Title: Cdhr5 (Cadherin-related family member 5), Rattus norvegicus

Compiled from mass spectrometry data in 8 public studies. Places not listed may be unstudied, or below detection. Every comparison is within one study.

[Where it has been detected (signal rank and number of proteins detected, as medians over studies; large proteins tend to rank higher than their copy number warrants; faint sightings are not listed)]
• intestinal fluid | #59 of 480 (1 study)
• urine | #360 of 1900 (1 study)
• kidney tubules | #1100 of 5900 (1 study)
• kidney | #890 of 4000 (6 studies, 810 to 1400)
• glomerulus | #2200 of 6200 (1 study)

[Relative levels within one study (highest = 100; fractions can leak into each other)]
• kidney 100

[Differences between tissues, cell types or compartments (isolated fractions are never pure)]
• Rattus norvegicus; kidney vs lung: quantified only in kidney (n=8, technical repeats)
• Rattus norvegicus; kidney vs liver: quantified only in kidney (n=3)
• Rattus norvegicus; tubules vs glomeruli, after ex vivo perifusion: 3.8× higher (n=3)
• Rattus norvegicus; lung vs kidney: quantified only in kidney (n=4)
• Rattus norvegicus; testis vs kidney: quantified only in kidney (n=4)